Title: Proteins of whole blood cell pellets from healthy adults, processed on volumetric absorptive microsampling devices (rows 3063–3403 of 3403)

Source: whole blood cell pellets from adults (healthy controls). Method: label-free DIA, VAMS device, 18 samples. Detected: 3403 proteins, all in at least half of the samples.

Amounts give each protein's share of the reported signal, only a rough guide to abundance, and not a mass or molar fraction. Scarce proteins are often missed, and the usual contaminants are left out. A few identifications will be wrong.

Gene	Name	Share (ppm)
ATP13A2	Polyamine-transporting ATPase 13A2	1.7
PDK1	[Pyruvate dehydrogenase (acetyl-transferring)] kinase isozyme 1, mitochondrial	1.7
AP4E1	AP-4 complex subunit epsilon-1	1.7
PLXNB2	Plexin-B2	1.7
RPL21	Large ribosomal subunit protein eL21	1.7
SON	Protein SON	1.7
ATG5	Autophagy protein 5	1.7
RAB33A	Ras-related protein Rab-33A	1.7
CLIP1	CAP-Gly domain-containing linker protein 1	1.7
MIA2	Melanoma inhibitory activity protein 2	1.7
COG4	Conserved oligomeric Golgi complex subunit 4	1.7
TRIP13	Pachytene checkpoint protein 2 homolog	1.7
WDR53	WD repeat-containing protein 53	1.7
STK4	Serine/threonine-protein kinase 4	1.7
SRSF1	Serine/arginine-rich splicing factor 1	1.7
CREG1	Protein CREG1	1.7
TIMP3	Metalloproteinase inhibitor 3	1.7
PLVAP	Plasmalemma vesicle-associated protein	1.7
IREB2	Iron-responsive element-binding protein 2	1.7
VPS41	Vacuolar protein sorting-associated protein 41 homolog	1.7
SLC33A1	Acetyl-coenzyme A transporter 1	1.7
NFATC2	Nuclear factor of activated T-cells, cytoplasmic 2	1.7
NSFL1C	NSFL1 cofactor p47	1.7
AKAP10	A-kinase anchor protein 10, mitochondrial	1.7
HCK	Tyrosine-protein kinase HCK	1.7
HEATR5B	HEAT repeat-containing protein 5B	1.7
BPNT2	Golgi-resident adenosine 3',5'-bisphosphate 3'-phosphatase	1.7
AP1S1	AP-1 complex subunit sigma-1A	1.7
ITPRIP	Inositol 1,4,5-trisphosphate receptor-interacting protein	1.6
PRSS57	Serine protease 57	1.6
PLXNA4	Plexin-A4	1.6
APBB1IP	Amyloid beta A4 precursor protein-binding family B member 1-interacting protein	1.6
PIGX	GPI alpha-1,4-mannosyltransferase I, stabilizing subunit	1.6
CAMLG	Guided entry of tail-anchored proteins factor CAMLG	1.6
PLAUR	Urokinase plasminogen activator surface receptor	1.6
MAN2A2	Alpha-mannosidase 2x	1.6
PCCA	Propionyl-CoA carboxylase alpha chain, mitochondrial	1.6
RIPOR2	Rho family-interacting cell polarization regulator 2	1.6
SCAMP1	Secretory carrier-associated membrane protein 1	1.6
BRD4	Bromodomain-containing protein 4	1.6
PTDSS2	Phosphatidylserine synthase 2	1.6
TIMM10	Mitochondrial import inner membrane translocase subunit Tim10	1.6
CLEC5A	C-type lectin domain family 5 member A	1.6
PBK	Lymphokine-activated killer T-cell-originated protein kinase	1.6
ERCC6L	DNA excision repair protein ERCC-6-like	1.6
NHEJ1	Non-homologous end-joining factor 1	1.6
MON1A	Vacuolar fusion protein MON1 homolog A	1.6
XRN1	5'-3' exoribonuclease 1	1.6
MGLL	Monoglyceride lipase	1.6
AGFG2	Arf-GAP domain and FG repeat-containing protein 2	1.6
DGLUCY	D-glutamate cyclase, mitochondrial	1.5
BCAS3	BCAS3 microtubule associated cell migration factor	1.5
PDAP1	28 kDa heat- and acid-stable phosphoprotein	1.5
EXOC3L4	Exocyst complex component 3-like protein 4	1.5
HDAC2	Histone deacetylase 2	1.5
RENBP	N-acylglucosamine 2-epimerase	1.5
APP	Amyloid-beta precursor protein	1.5
SYNE1	Nesprin-1	1.5
EVI5L	EVI5-like protein	1.5
PPIL4	Peptidyl-prolyl cis-trans isomerase-like 4	1.5
KARS1	Lysine--tRNA ligase	1.5
JAK2	Tyrosine-protein kinase JAK2	1.5
LAMTOR2	Ragulator complex protein LAMTOR2	1.5
GAB1	GRB2-associated-binding protein 1	1.5
SMC3	Structural maintenance of chromosomes protein 3	1.5
CDK5RAP3	CDK5 regulatory subunit-associated protein 3	1.5
DGKG	Diacylglycerol kinase gamma	1.5
DEGS1	Sphingolipid delta(4)-desaturase DES1	1.5
POGLUT3	Protein O-glucosyltransferase 3	1.5
CLCN5	H(+)/Cl(-) exchange transporter 5	1.5
SERPINA4	Kallistatin	1.5
TTC7B	Tetratricopeptide repeat protein 7B	1.5
NFKB1	Nuclear factor NF-kappa-B p105 subunit	1.5
ACACA	Acetyl-CoA carboxylase 1	1.5
ARIH1	E3 ubiquitin-protein ligase ARIH1	1.5
PIP5K1C	Phosphatidylinositol 4-phosphate 5-kinase type-1 gamma	1.5
CCDC88B	Coiled-coil domain-containing protein 88B	1.5
EGF	Pro-epidermal growth factor	1.4
TTPAL	Alpha-tocopherol transfer protein-like	1.4
SNRNP70	U1 small nuclear ribonucleoprotein 70 kDa	1.4
LRRC8D	Volume-regulated anion channel subunit LRRC8D	1.4
AAAS	Aladin	1.4
HAUS6	HAUS augmin-like complex subunit 6	1.4
PCYT1A	Choline-phosphate cytidylyltransferase A	1.4
GOLGA2	Golgin subfamily A member 2	1.4
MCCC1	Methylcrotonoyl-CoA carboxylase subunit alpha, mitochondrial	1.4
PUS1	Pseudouridylate synthase 1 homolog	1.4
PIK3CD	Phosphatidylinositol 4,5-bisphosphate 3-kinase catalytic subunit delta isoform	1.4
CRYM	Ketimine reductase mu-crystallin	1.4
SMG1	Serine/threonine-protein kinase SMG1	1.4
PCID2	PCI domain-containing protein 2	1.4
MAT2A	S-adenosylmethionine synthase isoform type-2	1.4
ALPL	Alkaline phosphatase, tissue-nonspecific isozyme	1.4
ALG2	Alpha-1,3/1,6-mannosyltransferase ALG2	1.4
GGT1	Glutathione hydrolase 1 proenzyme	1.4
RAB31	Ras-related protein Rab-31	1.4
MIA3	Transport and Golgi organization protein 1 homolog	1.4
SDF2	Stromal cell-derived factor 2	1.4
PFKFB2	6-phosphofructo-2-kinase/fructose-2,6-bisphosphatase 2	1.4
ERAP2	Endoplasmic reticulum aminopeptidase 2	1.4
CTDSPL	CTD small phosphatase-like protein	1.4
H6PD	GDH/6PGL endoplasmic bifunctional protein	1.4
CHERP	Calcium homeostasis endoplasmic reticulum protein	1.4
PTPN9	Tyrosine-protein phosphatase non-receptor type 9	1.4
APPL1	DCC-interacting protein 13-alpha	1.4
TNFAIP2	Tumor necrosis factor alpha-induced protein 2	1.4
PNKD	Probable thioesterase PNKD	1.3
TMEM120A	Transmembrane protein 120A	1.3
ARFGAP1	ADP-ribosylation factor GTPase-activating protein 1	1.3
NUP50	Nuclear pore complex protein Nup50	1.3
EWSR1	RNA-binding protein EWS	1.3
LRRC25	Leucine-rich repeat-containing protein 25	1.3
KDSR	3-ketodihydrosphingosine reductase	1.3
PTPN11	Tyrosine-protein phosphatase non-receptor type 11	1.3
ITPKB	Inositol-trisphosphate 3-kinase B	1.3
CRTAC1	Cartilage acidic protein 1	1.3
ARHGAP10	Rho GTPase-activating protein 10	1.3
RASSF2	Ras association domain-containing protein 2	1.3
IRAG2	Inositol 1,4,5-triphosphate receptor associated 2	1.3
ZAP70	Tyrosine-protein kinase ZAP-70	1.3
SLC35D3	Solute carrier family 35 member D3	1.3
RPL37A	Large ribosomal subunit protein eL43	1.2
PACS2	Phosphofurin acidic cluster sorting protein 2	1.2
CD101	Immunoglobulin superfamily member 2	1.2
FUT8	Alpha-(1,6)-fucosyltransferase	1.2
ARHGEF6	Rho guanine nucleotide exchange factor 6	1.2
SELL	L-selectin	1.2
DPYD	Dihydropyrimidine dehydrogenase [NADP(+)]	1.2
RFLNB	Refilin-B	1.2
KIF1C/KIF1B/KIF1A	Kinesin-like protein KIF1C	1.2
LRRC14	Leucine-rich repeat-containing protein 14	1.2
MAP2K7	Dual specificity mitogen-activated protein kinase kinase 7	1.2
LPGAT1	Acyl-CoA:lysophosphatidylglycerol acyltransferase 1	1.2
OGFR	Opioid growth factor receptor	1.2
ANAPC2	Anaphase-promoting complex subunit 2	1.2
HECTD1	E3 ubiquitin-protein ligase HECTD1	1.2
VPS50	Syndetin	1.2
ADRA2A	Alpha-2A adrenergic receptor	1.2
OAS2	2'-5'-oligoadenylate synthase 2	1.2
SMPD4	Sphingomyelin phosphodiesterase 4	1.2
RCN1	Reticulocalbin-1	1.1
CCAR2	Cell cycle and apoptosis regulator protein 2	1.1
TPD52L2	Tumor protein D54	1.1
NCF4	Neutrophil cytosol factor 4	1.1
GPHN	Gephyrin	1.1
CD40LG	CD40 ligand	1.1
TM9SF1	Transmembrane 9 superfamily member 1	1.1
CHIT1	Chitotriosidase-1	1.1
TEPSIN	AP-4 complex accessory subunit Tepsin	1.1
KTN1	Kinectin	1.1
COG3	Conserved oligomeric Golgi complex subunit 3	1.1
ALG6	Dolichyl pyrophosphate Man9GlcNAc2 alpha-1,3-glucosyltransferase	1.1
MATR3	Matrin-3	1.1
PLXNA1	Plexin-A1	1.1
PPP2R2A/PPP2R2D	Serine/threonine-protein phosphatase 2A 55 kDa regulatory subunit B alpha isoform	1.1
DBT	Lipoamide acyltransferase component of branched-chain alpha-keto acid dehydrogenase complex, mitochondrial	1.1
SDHC	Succinate dehydrogenase cytochrome b560 subunit, mitochondrial	1.1
GDAP1	Ganglioside-induced differentiation-associated protein 1	1.1
TMEM68	DGAT1/2-independent enzyme synthesizing storage lipids	1.1
PRPF6	Pre-mRNA-processing factor 6	1.1
EMC3	ER membrane protein complex subunit 3	1.1
TACC3	Transforming acidic coiled-coil-containing protein 3	1.1
ANAPC5	Anaphase-promoting complex subunit 5	1.1
DTX3L	E3 ubiquitin-protein ligase DTX3L	1.1
NUMB	Protein numb homolog	1.1
PCYOX1L	Prenylcysteine oxidase 1-like	1
ACAD8	Isobutyryl-CoA dehydrogenase, mitochondrial	1
MLKL	Mixed lineage kinase domain-like protein	1
COG7	Conserved oligomeric Golgi complex subunit 7	1
GIMAP5	GTPase IMAP family member 5	1
MRPL47	Large ribosomal subunit protein uL29m	1
EXOC6B	Exocyst complex component 6B	1
PBXIP1	Pre-B-cell leukemia transcription factor-interacting protein 1	1
STUB1	E3 ubiquitin-protein ligase CHIP	1
ITSN1	Intersectin-1	1
AP1S2	AP-1 complex subunit sigma-2	1
PDS5B	Sister chromatid cohesion protein PDS5 homolog B	0.99
PARP9	Protein mono-ADP-ribosyltransferase PARP9	0.98
GGA3	ADP-ribosylation factor-binding protein GGA3	0.98
NECTIN2	Nectin-2	0.98
CES1	Liver carboxylesterase 1	0.98
RIN3	Ras and Rab interactor 3	0.97
ATG16L1	Autophagy-related protein 16-1	0.97
MFSD2B	Sphingosine-1-phosphate transporter MFSD2B	0.97
FDXR	NADPH:adrenodoxin oxidoreductase, mitochondrial	0.97
DDX3Y	ATP-dependent RNA helicase DDX3Y	0.96
CYB5A	Cytochrome b5	0.96
NQO2	Ribosyldihydronicotinamide dehydrogenase [quinone]	0.96
ABCD1	ATP-binding cassette sub-family D member 1	0.95
SLC39A11	Zinc transporter ZIP11	0.95
EIF3H	Eukaryotic translation initiation factor 3 subunit H	0.95
TRAPPC5	Trafficking protein particle complex subunit 5	0.94
BLTP1	Bridge-like lipid transfer protein family member 1	0.94
PPID	Peptidyl-prolyl cis-trans isomerase D	0.92
NUP88	Nuclear pore complex protein Nup88	0.91
RRBP1	Ribosome-binding protein 1	0.91
IGHV3-15	Immunoglobulin heavy variable 3-15	0.91
TP53RK	EKC/KEOPS complex subunit TP53RK	0.91
NIPSNAP3A	Protein NipSnap homolog 3A	0.89
TLR2	Toll-like receptor 2	0.89
SEC23IP	SEC23-interacting protein	0.87
MOCS3	Adenylyltransferase and sulfurtransferase MOCS3	0.87
ENTPD1	Ectonucleoside triphosphate diphosphohydrolase 1	0.87
TNFAIP8L2	Tumor necrosis factor alpha-induced protein 8-like protein 2	0.86
GXYLT1	Glucoside xylosyltransferase 1	0.86
INPP5A	Inositol polyphosphate-5-phosphatase A	0.85
SCARF1	Scavenger receptor class F member 1	0.85
TMBIM6	Bax inhibitor 1	0.84
TJP2	Tight junction protein 2	0.83
GZMH	Granzyme H	0.83
SFPQ	Splicing factor, proline- and glutamine-rich	0.83
AP1G2	AP-1 complex subunit gamma-like 2	0.82
ENPP4	Bis(5'-adenosyl)-triphosphatase ENPP4	0.81
PRCP	Lysosomal Pro-X carboxypeptidase	0.8
RANBP2	E3 SUMO-protein ligase RanBP2	0.8
MEGF9	Multiple epidermal growth factor-like domains protein 9	0.8
RETN	Resistin	0.78
NDUFA11	NADH dehydrogenase [ubiquinone] 1 alpha subcomplex subunit 11	0.78
ERH	Enhancer of rudimentary homolog	0.78
YBX2	Y-box-binding protein 2	0.77
CLEC4D	C-type lectin domain family 4 member D	0.77
LRRFIP1	Leucine-rich repeat flightless-interacting protein 1	0.77
MOB3A	MOB kinase activator 3A	0.76
SERPINF1	Pigment epithelium-derived factor	0.76
IMPDH2	Inosine-5'-monophosphate dehydrogenase 2	0.76
ASAP2	Arf-GAP with SH3 domain, ANK repeat and PH domain-containing protein 2	0.76
LMNA	Prelamin-A/C	0.75
BANK1	B-cell scaffold protein with ankyrin repeats	0.74
CRISP3	Cysteine-rich secretory protein 3	0.74
TOP1	DNA topoisomerase 1	0.74
ALDH18A1	Delta-1-pyrroline-5-carboxylate synthase	0.74
DHRS4	Dehydrogenase/reductase SDR family member 4	0.73
NUP155	Nuclear pore complex protein Nup155	0.73
OSBPL2	Oxysterol-binding protein-related protein 2	0.73
CD93	Complement component C1q receptor	0.72
IGLV6-57	Immunoglobulin lambda variable 6-57	0.72
C6orf47	Uncharacterized protein C6orf47	0.72
VPS33A	Vacuolar protein sorting-associated protein 33A	0.72
TNFRSF14	Tumor necrosis factor receptor superfamily member 14	0.71
PIGQ	Phosphatidylinositol N-acetylglucosaminyltransferase subunit Q	0.71
TIMM44	Mitochondrial import inner membrane translocase subunit TIM44	0.71
NDUFA5	NADH dehydrogenase [ubiquinone] 1 alpha subcomplex subunit 5	0.7
TAPBPL	Tapasin-related protein	0.7
CTSZ	Cathepsin Z	0.69
MYO5B/MYO5A	Unconventional myosin-Vb	0.69
GLYR1	Cytokine-like nuclear factor N-PAC	0.68
PRKG1	cGMP-dependent protein kinase 1	0.68
TIMM50	Mitochondrial import inner membrane translocase subunit TIM50	0.66
KIAA0930	Uncharacterized protein KIAA0930	0.66
ALG3	Dol-P-Man:Man(5)GlcNAc(2)-PP-Dol alpha-1,3-mannosyltransferase	0.65
LPP	Lipoma-preferred partner	0.65
CYP51A1	Lanosterol 14-alpha demethylase	0.64
ADAR	Double-stranded RNA-specific adenosine deaminase	0.63
VWA5A	von Willebrand factor A domain-containing protein 5A	0.63
SMG8	Nonsense-mediated mRNA decay factor SMG8	0.63
LRP1	Prolow-density lipoprotein receptor-related protein 1	0.63
GMIP	GEM-interacting protein	0.62
MGAT1	Alpha-1,3-mannosyl-glycoprotein 2-beta-N-acetylglucosaminyltransferase	0.62
UPP1	Uridine phosphorylase 1	0.62
PDS5A	Sister chromatid cohesion protein PDS5 homolog A	0.62
RRAS2	Ras-related protein R-Ras2	0.62
RBPMS2	RNA-binding protein with multiple splicing 2	0.61
VPS51	Vacuolar protein sorting-associated protein 51 homolog	0.6
KCNAB2	Voltage-gated potassium channel subunit beta-2	0.6
U2SURP	U2 snRNP-associated SURP motif-containing protein	0.6
GOLGB1	Golgin subfamily B member 1	0.6
INPP4B	Inositol polyphosphate 4-phosphatase type II	0.59
ATRN	Attractin	0.59
S100A11	Protein S100-A11	0.59
TACC1	Transforming acidic coiled-coil-containing protein 1	0.58
EML3	Echinoderm microtubule-associated protein-like 3	0.58
EVL	Ena/VASP-like protein	0.57
ZSWIM8	Zinc finger SWIM domain-containing protein 8	0.55
DENND4B	DENN domain-containing protein 4B	0.55
SLC25A35	Solute carrier family 25 member 35	0.55
NR2C2AP	Nuclear receptor 2C2-associated protein	0.54
HS2ST1	Heparan sulfate 2-O-sulfotransferase 1	0.53
RASGRP4	RAS guanyl-releasing protein 4	0.52
POLR2B	DNA-directed RNA polymerase II subunit RPB2	0.52
LGALS7	Galectin-7	0.51
DMAC2L	ATP synthase subunit s, mitochondrial	0.51
RECK	Reversion-inducing cysteine-rich protein with Kazal motifs	0.49
PPP1R21	Protein phosphatase 1 regulatory subunit 21	0.49
SYNE2	Nesprin-2	0.48
RAB24	Ras-related protein Rab-24	0.47
HNRNPUL1	Heterogeneous nuclear ribonucleoprotein U-like protein 1	0.47
RDH13	Retinol dehydrogenase 13	0.46
BCS1L	Mitochondrial chaperone BCS1	0.46
TBL2	Transducin beta-like protein 2	0.46
PKP1	Plakophilin-1	0.46
F13B	Coagulation factor XIII B chain	0.45
HEXA	Beta-hexosaminidase subunit alpha	0.45
TMEM163	Transmembrane protein 163	0.45
LCP2	Lymphocyte cytosolic protein 2	0.43
MRPL37	Large ribosomal subunit protein mL37	0.42
CD109	CD109 antigen	0.42
HAUS5	HAUS augmin-like complex subunit 5	0.41
ARHGAP21	Rho GTPase-activating protein 21	0.41
SMARCA5	SWI/SNF-related matrix-associated actin-dependent regulator of chromatin subfamily A member 5	0.41
CD300A	CMRF35-like molecule 8	0.41
GIPC2	PDZ domain-containing protein GIPC2	0.4
BCKDK	Branched-chain alpha-ketoacid dehydrogenase kinase	0.4
SPECC1	Cytospin-B	0.39
SPAG9	C-Jun-amino-terminal kinase-interacting protein 4	0.39
QSOX2	Sulfhydryl oxidase 2	0.39
CASP6	Caspase-6	0.38
NUP85	Nuclear pore complex protein Nup85	0.37
PTMA	Prothymosin alpha	0.37
AARS2	Alanine--tRNA ligase, mitochondrial	0.35
ARRDC1	Arrestin domain-containing protein 1	0.35
ITPRID2	Protein ITPRID2	0.35
DNAJC10	DnaJ homolog subfamily C member 10	0.34
FBXO45	F-box/SPRY domain-containing protein 1	0.33
NHERF1	Na(+)/H(+) exchange regulatory cofactor NHE-RF1	0.32
TUBGCP2	Gamma-tubulin complex component 2	0.31
FAM241A	Uncharacterized protein FAM241A	0.31
NUP62	Nuclear pore glycoprotein p62	0.3
CERT1	Ceramide transfer protein	0.29
VWA8	von Willebrand factor A domain-containing protein 8	0.29
GBA2	Non-lysosomal glucosylceramidase	0.29
BCL2L13	Bcl-2-like protein 13	0.28
SEMA4A	Semaphorin-4A	0.28
BNIP2	BCL2/adenovirus E1B 19 kDa protein-interacting protein 2	0.28
VPS39	Vam6/Vps39-like protein	0.27
PASK	PAS domain-containing serine/threonine-protein kinase	0.27
COG1	Conserved oligomeric Golgi complex subunit 1	0.26
RPS15	Small ribosomal subunit protein uS19	0.25
TBC1D5	TBC1 domain family member 5	0.25
INPP5K	Inositol polyphosphate 5-phosphatase K	0.25
TRAFD1	TRAF-type zinc finger domain-containing protein 1	0.24
S100A14	Protein S100-A14	0.23
CEP41	Centrosomal protein of 41 kDa	0.23
TMEM175	Endosomal/lysosomal proton channel TMEM175	0.22
SAMD9	Sterile alpha motif domain-containing protein 9	0.19
STRIP2	Striatin-interacting protein 2	0.18
HCCS	Holocytochrome c-type synthase	0.17
SEC24B	Protein transport protein Sec24B	0.17
WDR62	WD repeat-containing protein 62	0.16
INHBC	Inhibin beta C chain	0.16
SERPINA7	Thyroxine-binding globulin	0.14
CNNM2	Metal transporter CNNM2	0.14